# Mus musculus Asphd2 (Aspartate beta-hydroxylase domain-containing protein 2)

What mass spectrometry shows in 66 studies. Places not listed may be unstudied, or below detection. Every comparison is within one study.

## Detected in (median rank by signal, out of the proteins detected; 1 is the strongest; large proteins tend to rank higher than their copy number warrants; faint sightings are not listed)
* dentate gyrus [rank 1000 of 3800 (2 studies, 640 to 1400)]
* frontal cortex [rank 1300 of 5400 (2 studies, 240 to 2400)]
* hippocampus [rank 2400 of 4900 (24 studies, middle half 1900 to 2700)]
* striatum [rank 3100 of 6500 (5 studies, 2100 to 4700)]
* cerebral cortex [rank 3200 of 6800 (7 studies, 2500 to 5600)]
* hippocampal neurons [rank 3500 of 8000 (1 study)]
* prefrontal cortex [rank 3300 of 6300 (2 studies, 2900 to 3700)]
* brain [rank 3200 of 5900 (20 studies, middle half 2800 to 3800)]
* hypothalamus [rank 3700 of 6300 (2 studies, 3600 to 3700)]
* cerebellum [rank 3600 of 6000 (2 studies, 3500 to 3800)]
* nucleus accumbens [rank 3500 of 5400 (1 study)]
* midbrain [rank 3500 of 5100 (1 study)]
* thalamus [rank 4700 of 8800 (1 study)]
* primary neurons [rank 5400 of 9200 (1 study)]
* cortex [rank 4600 of 6700 (1 study)]

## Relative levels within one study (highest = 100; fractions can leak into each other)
* hippocampus 100, cerebral cortex 87, cerebellum 46
* hippocampus 100, frontal cortex 82, septum 62, olfactory bulb 50, down to cerebellum 29

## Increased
* 4 weeks vs 1 week of age, in brain of C57BL/6J mice: 1.9x (n=9)

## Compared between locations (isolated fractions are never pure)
* cerebellum vs frontal cortex, in Mus musculus: 2.6x lower (n=8)
* kidney vs brain, in Mus musculus: 6.4x lower (n=2)
* liver vs brain, in Mus musculus: 5.4x lower (n=2)